SAUSA300_0643 (Acetyltransferase, GNAT family) in Staphylococcus aureus

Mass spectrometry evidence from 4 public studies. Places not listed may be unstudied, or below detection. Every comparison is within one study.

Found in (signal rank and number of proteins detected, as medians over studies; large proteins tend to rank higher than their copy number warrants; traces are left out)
cultured cells | no. 1100 of 1900 (3 studies, 840 to 1100)

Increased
6 µM L15 (5 h) vs DMSO — Staphylococcus aureus USA300 Lac (JE2) cells — 3x (n=4)
cefazolin (16 µg/mL) vs untreated — Staphylococcus aureus USA300 JE2 cultures in BHI broth — 1.8x (n=3)

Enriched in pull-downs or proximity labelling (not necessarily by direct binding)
6 µM L15 probe vs DMSO — Staphylococcus aureus USA300 Lac (JE2) cells, UV-irradiated, biotin-clicked and streptavidin-enriched — 2x (n=4)